== ahr – Aldehyde reductase Ahr in Escherichia coli [P27250] ==

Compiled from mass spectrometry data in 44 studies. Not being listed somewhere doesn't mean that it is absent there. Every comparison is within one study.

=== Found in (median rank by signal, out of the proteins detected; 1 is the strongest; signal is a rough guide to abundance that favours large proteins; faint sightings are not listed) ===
• biofilm  rank 500 of 2100 (2 studies, 310 to 690)
• cultured cells (Escherichia coli with Escherichia phage hildybeyeler)  rank 590 of 2400 (1 study)
• cultured cells  rank 770 of 1900 (35 studies, middle half 500 to 1000)
• adhered cells  rank 610 of 1000 (1 study)
• cultured cells (Escherichia coli with Escherichia virus T7)  rank 1800 of 2700 (1 study)

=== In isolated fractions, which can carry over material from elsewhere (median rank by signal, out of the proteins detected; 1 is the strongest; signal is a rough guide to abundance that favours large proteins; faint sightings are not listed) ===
• cultured cells, soluble high molecular weight fraction  rank 350 of 1800 (1 study)
• cultured cells, soluble fraction  rank 570 of 2100 (1 study)

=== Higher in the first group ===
• pta mutant vs wild type [Escherichia coli cells]: 1.7x (n=3)
• editing-deficient IleRS vs wild-type IleRS, both with clpB deletion and norvaline added [Escherichia coli K-12 cells]: 1.6x (n=4)
• norvaline added vs no addition, editing-deficient IleRS with clpB deletion [Escherichia coli K-12 cells]: 1.8x (n=4)
• norvaline added vs no addition, editing-deficient IleRS [Escherichia coli K-12 cells]: 1.8x (n=4)
• fur deletion vs wild type, aerobic growth [Escherichia coli K-12 MG1655 cells grown in MOPS glucose minimal medium]: 1.6x (n=3)
• early stationary phase vs exponential phase [Escherichia coli K-12 DH5α cells grown in M9LB medium]: 1.5x (n=3)
• lon E240K suppressor vs rnpA49 parent, both at 30 C [Escherichia coli K-12 MG1655 cultures]: 1.5x (n=2)
• lon E240K suppressor vs rnpA49 parent, both at 40 C [Escherichia coli K-12 MG1655 cultures]: 1.4x (n=2)
• 5x rnpA49 amplification vs rnpA49 parent, both at 30 C [Escherichia coli K-12 MG1655 cultures]: 1.3x (n=2)
• argR deletion vs wild type, both in glucose [Escherichia coli BW25113 cells grown in M9 minimal medium]: 1.6x (n=3)
• argR deletion vs wild type, both in glucose plus L-arginine [Escherichia coli BW25113 cells grown in M9 minimal medium]: 1.8x (n=3)
• argR deletion vs wild type, both in glucose plus casamino acids [Escherichia coli BW25113 cells grown in M9 minimal medium]: 1.8x (n=3)
• Resc4 expression vs natural metC expression [soluble fraction of E. coli delta metC cells grown in minimal medium to stationary phase]: 4x (n=3)

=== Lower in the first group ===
• dnaKJ deletion vs wild type [Escherichia coli MG1655 cells grown in LB]: 1.9x (n=2)
• dnaKJ and lon deletion vs wild type [Escherichia coli MG1655 cells grown in LB]: 2x (n=2)
• 90 min outgrowth vs stationary phase (0 min) [Escherichia coli K-12 cells growing in LB]: 3.6x (n=2)
• hfq deletion vs wild type [Escherichia coli K-12 MG1655 cells grown in Gutnick minimal medium and nitrogen-starved for 24 h]: 5.1x (n=3)
• tusA deletion vs wild type [Escherichia coli BW25113 cells grown anaerobically in LB with nitrate]: 2.5x (n=3)
• mnmA deletion vs wild type [Escherichia coli BW25113 cells grown anaerobically in LB with nitrate]: 1.8x (n=3)
• evolved K4Me2 vs K4e parental strain [engineered formatotrophic Escherichia coli K4 strains]: quantified only in K4e parent (n=3)
• tolC ybjP double deletion vs wild type, exponential phase [Escherichia coli BW25113 cells grown in Mueller Hinton broth, exponential phase]: 1.9x (n=3)
• tolC ybjP double deletion vs wild type, stationary phase [Escherichia coli BW25113 cells grown in Mueller Hinton broth, stationary phase]: 2x (n=3)